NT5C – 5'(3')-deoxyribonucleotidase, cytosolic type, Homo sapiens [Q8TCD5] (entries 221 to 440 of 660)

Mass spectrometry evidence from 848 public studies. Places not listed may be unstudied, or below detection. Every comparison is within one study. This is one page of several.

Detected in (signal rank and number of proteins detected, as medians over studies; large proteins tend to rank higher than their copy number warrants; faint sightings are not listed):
- SK-MEL-147 cells	rank 2900 of 8000 (1 study)
- SIG-M5 cells	rank 2500 of 5800 (1 study)
- iPSC-derived dopaminergic neurons	rank 3100 of 8800 (1 study)
- HCCLM3 cells	rank 2500 of 5800 (1 study)
- conventional CD4+ T cells	rank 1800 of 3000 (1 study)
- lung tumor	rank 2500 of 5700 (4 studies, 2100 to 3800)
- glioma stem cells	rank 3100 of 8500 (2 studies, 1700 to 4400)
- bronchial epithelial cells	rank 2200 of 4600 (2 studies, 2200 to 2300)
- stem cell-derived cardiomyocyte aggregates	rank 2100 of 4000 (1 study)
- SH-SY5Y cells	rank 2900 of 7500 (13 studies, middle half 2000 to 3200)
- H441 cells	rank 2900 of 7700 (2 studies, 2600 to 3200)
- liver	rank 2300 of 4800 (16 studies, middle half 2100 to 3000)
- HCT-15 cells	rank 2600 of 5900 (2 studies, 2100 to 3000)
- esophageal epithelium	rank 1700 of 2500 (1 study)
- A2780 cells	rank 2600 of 6100 (4 studies, 1200 to 3100)
- fibroblasts	rank 2700 of 6800 (5 studies, 2100 to 5200)
- K562 cells	rank 2600 of 6000 (20 studies, middle half 2200 to 3000)
- RKO cells	rank 2800 of 7000 (5 studies, 1700 to 4400)
- hepatocytes	rank 2200 of 4500 (5 studies, 1500 to 2800)
- embryonic stem cells	rank 3000 of 8100 (4 studies, 2400 to 5300)
- middle temporal gyrus	rank 1900 of 3200 (1 study)
- pericytes (Homo sapiens with Severe acute respiratory syndrome coronavirus 2)	rank 2700 of 6500 (1 study)
- iPSC-derived astrocytes (Homo sapiens with JC polyomavirus)	rank 2900 of 7600 (1 study)
- TEX cells	rank 2800 of 6800 (1 study)
- H1299 cells	rank 2900 of 7500 (2 studies, 2000 to 3900)
- activated CD4+ T cells	rank 2000 of 3400 (1 study)
- pericytes (Homo sapiens with Human immunodeficiency virus 1 with Severe acute respiratory syndrome coronavirus 2)	rank 2700 of 6500 (1 study)
- U-87 MG cells	rank 3000 of 7900 (2 studies, 2800 to 3200)
- giant cell tumor of bone cells	rank 2900 of 7000 (1 study)
- cytotrophoblast progenitor cells	rank 1800 of 2900 (1 study)
- HaCaT cells	rank 3100 of 8400 (3 studies, 2800 to 4400)
- entorhinal cortex	rank 2400 of 4800 (1 study)
- teratoma	rank 2000 of 3400 (1 study)
- induced neurons	rank 3000 of 7600 (3 studies, 2900 to 4400)
- SNU-C5 cells (Homo sapiens with Escherichia coli)	rank 3300 of 9100 (1 study)
- SUM159PT cells	rank 2600 of 5500 (3 studies, 2300 to 5000)
- colon cancer cells	rank 2700 of 6100 (1 study)
- A549-ACE2 cells (Homo sapiens with Severe acute respiratory syndrome coronavirus 2)	rank 2600 of 5700 (3 studies, 1900 to 3200)
- colon mucosa	rank 2100 of 3700 (4 studies, 1300 to 2900)
- ileum	rank 2100 of 3500 (1 study)
- MAST109 cells	rank 3200 of 8700 (1 study)
- iPSC-derived neuronal cells	rank 3000 of 7600 (1 study)
- Kasumi-1 cells	rank 2500 of 5200 (2 studies)
- SNU-387 cells	rank 2700 of 6300 (2 studies, 2600 to 2900)
- Ishikawa cells	rank 2900 of 6800 (1 study)
- T47D cells	rank 2600 of 5700 (4 studies, 2100 to 3400)
- hepatocyte spheroids	rank 2100 of 3700 (1 study)
- ME-1 cells	rank 2600 of 5800 (1 study)
- HLE-B3 cells	rank 2400 of 4600 (1 study)
- Mast97 cells	rank 3200 of 8700 (1 study)
- HAP1 cells	rank 2900 of 7100 (11 studies, middle half 2400 to 3400)
- dermal fibroblasts	rank 2700 of 5800 (7 studies, 1900 to 3700)
- induced pluripotent stem cells	rank 3100 of 7700 (14 studies, middle half 2500 to 3900)
- high-grade glioma	rank 2000 of 3500 (2 studies, 1400 to 2700)
- MOLM-13 cells	rank 2700 of 5800 (3 studies, 1100 to 4200)
- IMR-90 cells	rank 3000 of 7500 (1 study)
- A549-ACE2 cells	rank 2600 of 5700 (3 studies, 2100 to 3500)
- retinal pigment epithelium	rank 3000 of 7100 (1 study)
- colon	rank 2300 of 4400 (5 studies, 1600 to 2800)
- SW480 cells	rank 3000 of 7400 (6 studies, 2700 to 4400)
- mammary epithelial and breast cancer cell lines	rank 2300 of 4300 (1 study)
- adipose tissue mast cells	rank 1900 of 3000 (1 study)
- astrocytes (Homo sapiens with Severe acute respiratory syndrome coronavirus 2)	rank 2600 of 5600 (1 study)
- heart	rank 2300 of 4200 (3 studies, 1600 to 2300)
- mesangial cells	rank 2900 of 6800 (1 study)
- OVSAHO cells	rank 2500 of 5000 (1 study)
- CD8+ T cell clones	rank 1900 of 2800 (1 study)
- skin	rank 2100 of 3600 (8 studies, middle half 1300 to 2400)
- CD34+ bone marrow cells	rank 2300 of 4100 (1 study)
- glioblastoma cells	rank 3000 of 7200 (3 studies, 2200 to 3400)
- head and neck squamous cell carcinoma tumor	rank 3400 of 9200 (1 study)
- KM12 cells	rank 2600 of 5500 (2 studies, 2400 to 2900)
- urothelial cells (Homo sapiens with BK polyomavirus)	rank 3100 of 7500 (1 study)
- A549 cells (Homo sapiens with Severe acute respiratory syndrome coronavirus 2)	rank 2300 of 4100 (4 studies, 1100 to 3700)
- LM3 cells	rank 2600 of 5300 (1 study)
- memory T cells	rank 2700 of 5500 (1 study)
- MCF7 cells	rank 2900 of 6400 (15 studies, middle half 2600 to 3600)
- MD55A3 cells	rank 3100 of 7700 (1 study)
- HEK293T cells	rank 2900 of 6400 (23 studies, middle half 2300 to 3500)
- astrocytes (Homo sapiens with Human immunodeficiency virus 1 with Severe acute respiratory syndrome coronavirus 2)	rank 2700 of 5600 (1 study)
- KGN cells	rank 2400 of 4600 (2 studies, 2000 to 2800)
- MKL-1 cells (Homo sapiens with Merkel cell polyomavirus)	rank 2300 of 3900 (1 study)
- iPSC-derived neurons	rank 3100 of 7500 (4 studies, 2900 to 3700)
- HPAF-II cells	rank 2100 of 3400 (2 studies, 1100 to 3100)
- HEL cells	rank 2700 of 5500 (1 study)
- SW1990 cells	rank 3000 of 7000 (1 study)
- A549 cells (Homo sapiens with Human adenovirus C serotype 5)	rank 2700 of 5600 (1 study)
- A549 cells	rank 2900 of 6300 (22 studies, middle half 2200 to 3300)
- exocrine pancreas parenchyma	rank 2800 of 5900 (1 study)
- cervical squamous cell carcinoma cells	rank 2900 of 6300 (1 study)
- Caki-2 cells	rank 2100 of 3300 (1 study)
- T24 cells	rank 2800 of 5700 (3 studies, 1600 to 3900)
- iPS cells	rank 2300 of 3800 (4 studies, 2100 to 4000)
- SNU-C5 cells	rank 3300 of 8000 (1 study)
- A375 cells	rank 2800 of 6000 (10 studies, middle half 2500 to 3600)
- DU145 cells	rank 2900 of 6200 (2 studies, 2200 to 3600)
- ES-2 cells	rank 2500 of 4800 (1 study)
- urothelial cells	rank 3200 of 7500 (1 study)
- lymphoma cell lines	rank 3500 of 9100 (1 study)
- astrocytes	rank 2500 of 4800 (2 studies, 2300 to 2800)
- skin organoid epidermis	rank 3100 of 7100 (1 study)
- cultured cancer cells	rank 3400 of 8300 (1 study)
- skin fibroblasts	rank 2500 of 4500 (6 studies, 1400 to 3000)
- brain organoids (Homo sapiens with Oropouche virus)	rank 2700 of 5200 (1 study)
- U251 cells	rank 3000 of 6600 (2 studies, 2600 to 3400)
- sensorimotor cortex	rank 2100 of 3200 (1 study)
- prefrontal cortex	rank 2600 of 5100 (2 studies, 830 to 4400)
- colon submucosa/wall	rank 2000 of 3000 (1 study)
- Jurkat cells	rank 3100 of 6800 (9 studies, middle half 2300 to 3500)
- KCNR cells	rank 3500 of 8700 (1 study)
- HMEC-1 cells	rank 2100 of 3300 (1 study)
- acute myeloid leukemia cells	rank 2400 of 4300 (1 study)
- transplanted colon organoids	rank 2500 of 4700 (1 study)
- AML cells	rank 2800 of 5800 (4 studies, 470 to 3200)
- BJ-5ta cells	rank 3000 of 6400 (1 study)
- organotypic epidermis	rank 3100 of 6700 (1 study)
- RPE1 cells	rank 2500 of 4600 (3 studies, 1300 to 3200)
- keratinocytes	rank 2400 of 4200 (3 studies, 1700 to 2500)
- SW480 and SW620 cells	rank 2300 of 3700 (1 study)
- LS174T cells	rank 2600 of 4700 (2 studies, 1900 to 3200)
- HEK293 cells	rank 3200 of 7100 (24 studies, middle half 2200 to 3900)
- iPSC-derived cardiac cells	rank 3100 of 6800 (1 study)
- exocrine pancreas	rank 2900 of 5800 (2 studies, 2500 to 3200)
- colorectal tumor	rank 2700 of 5100 (4 studies, 1600 to 4100)
- PC-3 cells	rank 3200 of 7200 (6 studies, 1900 to 4400)
- CA1 region of hippocampus	rank 2800 of 5300 (1 study)
- MV4-11 cells	rank 3000 of 6300 (4 studies, 2100 to 3400)
- OPM-2 cells	rank 3400 of 8100 (1 study)
- BT-549 cells	rank 3200 of 7000 (3 studies, 2500 to 5000)
- hippocampus	rank 2600 of 4800 (3 studies, 2500 to 2800)
- endothelial colony forming cells	rank 3500 of 8300 (1 study)
- cortical organoids	rank 2500 of 4100 (2 studies, 2100 to 2800)
- osteoblasts	rank 3200 of 7100 (1 study)
- LP-1 cells	rank 3500 of 8100 (1 study)
- AC16 cells	rank 3100 of 6500 (2 studies, 2900 to 3300)
- pancreatic cancer cells	rank 3200 of 7000 (2 studies, 3200 to 3300)
- Merkel cell carcinoma xenograft tumor (Homo sapiens with Mus musculus)	rank 4000 of 11000 (1 study)
- HEL92.1.7 cells	rank 2900 of 5800 (1 study)
- KYSE-270 cells	rank 3500 of 8300 (1 study)
- pancreatic neuroendocrine neoplasm	rank 3200 of 7000 (1 study)
- AMO-1 cells	rank 2800 of 5300 (1 study)
- HFFF-TERT fibroblasts	rank 3200 of 6900 (2 studies, 2800 to 3600)
- thoracic aorta	rank 3200 of 6800 (1 study)
- OE33 cells	rank 2900 of 5500 (1 study)
- spleen	rank 2200 of 3200 (1 study)
- Huh7 xenograft tumor (Homo sapiens with Mus musculus)	rank 2600 of 4400 (1 study)
- BLM cells	rank 3400 of 7700 (1 study)
- K029A cells	rank 3100 of 6300 (1 study)
- OCI-AML2 cells	rank 2800 of 5200 (2 studies, 2600 to 3000)
- renal proximal tubular epithelial cells	rank 3400 of 7500 (1 study)
- cerebral cortex	rank 3100 of 6100 (2 studies, 1800 to 4300)
- pancreatic duct-like organoids	rank 2800 of 5200 (2 studies, 2200 to 3500)
- Caco-2 cells	rank 2800 of 5200 (3 studies, 2800 to 3500)
- BeWo b30 cells	rank 2300 of 3400 (1 study)
- kidney organoids	rank 2400 of 3800 (2 studies, 2300 to 2600)
- JJN-3 cells	rank 3600 of 8400 (1 study)
- SD-1 cells	rank 3000 of 5700 (1 study)
- liver sinusoidal endothelial cells	rank 3300 of 6800 (1 study)
- pelvis	rank 2900 of 5400 (1 study)
- T cells	rank 2700 of 4800 (4 studies, 1700 to 3000)
- GSC456 glioblastoma stem cells	rank 3300 of 7000 (1 study)
- EBC-1 cells	rank 3300 of 7100 (1 study)
- MDA-MB-231 cells	rank 3000 of 5900 (17 studies, middle half 2600 to 3700)
- HL-60 cells	rank 3000 of 5500 (4 studies, 1300 to 3700)
- THP-1 cells	rank 3100 of 5900 (12 studies, middle half 2000 to 3300)
- H4 cells	rank 2800 of 5100 (1 study)
- 293T cells (Homo sapiens with Severe acute respiratory syndrome coronavirus 2)	rank 3500 of 7600 (1 study)
- LM2 cells	rank 3400 of 7400 (1 study)
- iPSC-derived cortical neurons	rank 3000 of 5500 (2 studies, 2900 to 3000)
- SK-N-BE(2)-C cells	rank 2800 of 4700 (1 study)
- HMC3 cells	rank 3600 of 8100 (2 studies, 3500 to 3700)
- NCI-H1568 cells	rank 3400 of 7200 (1 study)
- vertebra bone marrow	rank 3000 of 5400 (1 study)
- 293T cells	rank 3500 of 7600 (1 study)
- fibroblasts (Homo sapiens with human cytomegalovirus)	rank 3300 of 6600 (1 study)
- N/TERT keratinocytes	rank 2800 of 4700 (1 study)
- NCI-H2030 cells	rank 3200 of 6200 (1 study)
- Purkinje cells	rank 2400 of 3400 (1 study)
- HepAD38 cells	rank 2700 of 4400 (1 study)
- GP2d cells	rank 3300 of 6700 (1 study)
- HFFF-TERT fibroblasts (Homo sapiens with Vaccinia virus)	rank 3400 of 6900 (2 studies, 3100 to 3700)
- GAMG cells	rank 3400 of 7000 (2 studies, 2800 to 4000)
- IGROV1 cells	rank 2900 of 5200 (1 study)
- renal proximal tubular epithelial cells (Homo sapiens with BK polyomavirus)	rank 3500 of 7500 (1 study)
- iPSC-derived astrocytes	rank 3400 of 6800 (4 studies, 2800 to 3900)
- pancreatic stroma	rank 3000 of 5300 (1 study)
- Ewing sarcoma cells	rank 3500 of 7300 (1 study)
- PEO1 cells	rank 3300 of 6300 (1 study)
- KBM-7 cells	rank 3600 of 7500 (1 study)
- KURAMOCHI cells	rank 2900 of 5100 (1 study)
- A375R cells	rank 3100 of 5600 (1 study)
- carotid atherosclerotic plaque	rank 2800 of 4400 (1 study)
- Hep3B2.1-7 cells	rank 3400 of 6600 (1 study)
- CD34+ hematopoietic stem/progenitor cells	rank 3500 of 7000 (1 study)
- NB1 cells	rank 3800 of 8300 (2 studies, 3600 to 4000)
- LNCaP AI cells	rank 3400 of 6700 (1 study)
- ERα-CALUX cells	rank 2900 of 4700 (1 study)
- liver endothelial cells	rank 3800 of 8400 (1 study)
- MRC-5 cells	rank 3200 of 5900 (1 study)
- MEL202 R625G-DEG cells	rank 3700 of 7900 (1 study)
- primary hepatocytes	rank 3100 of 5400 (2 studies, 3000 to 3200)
- HPNE cells	rank 3000 of 4900 (1 study)
- HFFF-TERT fibroblasts (Homo sapiens with human cytomegalovirus)	rank 3200 of 5800 (1 study)
- MRC-5 cells (Homo sapiens with Simian adenovirus Y25 with Severe acute respiratory syndrome coronavirus 2)	rank 3300 of 5900 (1 study)
- PANC-1 cells	rank 3600 of 7200 (4 studies, 3200 to 3800)
- peripheral blood leukemia cells	rank 3200 of 5600 (3 studies, 2700 to 3400)
- induced hepatocytes	rank 3300 of 5900 (1 study)
- KG-1 cells	rank 3300 of 6000 (1 study)
- pluripotent stem cells	rank 3200 of 5600 (1 study)
- hTERT RPE-1 cells	rank 3800 of 7800 (2 studies)
- fibroblasts (Homo sapiens with Human betaherpesvirus 5)	rank 3600 of 6900 (1 study)
- Huh7 cells (Homo sapiens with Severe acute respiratory syndrome coronavirus 2)	rank 3300 of 5900 (2 studies, 2300 to 4300)
- pluripotent stem cell-derived neurons	rank 2800 of 4100 (1 study)
- HT-1080 cells	rank 3900 of 8200 (3 studies, 2000 to 4700)
- iPSC-derived endothelial cells	rank 3500 of 6700 (1 study)
- SK-N-BE(2) cells	rank 3200 of 5600 (1 study)
- HepG2 cells	rank 3700 of 7200 (15 studies, middle half 2800 to 4400)
- HPAC cells	rank 3400 of 6100 (1 study)
- SK-N-BE(2) cells (Homo sapiens with Human alphaherpesvirus 3)	rank 3300 of 5600 (1 study)
- testis	rank 3300 of 5700 (1 study)